Title: Cavia porcellus myotilin (Myot) [XP_003473319.3]

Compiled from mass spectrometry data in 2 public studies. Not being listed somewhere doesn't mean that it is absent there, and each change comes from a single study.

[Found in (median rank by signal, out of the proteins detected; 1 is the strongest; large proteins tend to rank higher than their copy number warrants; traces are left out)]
- sclera; rank 2100 of 6100 (1 study)

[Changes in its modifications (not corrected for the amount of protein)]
- S154 phosphorylation (XP_003473319.3): left ventricle free wall of guinea pig hearts | aortic constriction plus isoproterenol heart failure vs sham control | 1.4× higher (n=4)
- S220 phosphorylation (XP_003473319.3): left ventricle free wall of guinea pig hearts | aortic constriction plus isoproterenol heart failure vs sham control | 1.8× higher (n=4)
- S359 phosphorylation (XP_003473319.3): left ventricle free wall of guinea pig hearts | aortic constriction plus isoproterenol heart failure vs sham control | 1.5× lower (n=4)
- S497 phosphorylation (XP_003473319.3): left ventricle free wall of guinea pig hearts | aortic constriction plus isoproterenol heart failure vs sham control | 2.8× higher (n=4)
- S497 phosphorylation (XP_003473319.3): left ventricle free wall of guinea pig hearts | SB p38 inhibitor treatment vs no inhibitor, both in aortic constriction plus isoproterenol heart failure | 2.6× lower (n=4)
- S498 phosphorylation (XP_003473319.3): left ventricle free wall of guinea pig hearts | aortic constriction plus isoproterenol heart failure vs sham control | 2.5× higher (n=4)
- S498 phosphorylation (XP_003473319.3): left ventricle free wall of guinea pig hearts | SB p38 inhibitor treatment vs no inhibitor, both in aortic constriction plus isoproterenol heart failure | 2.3× lower (n=4)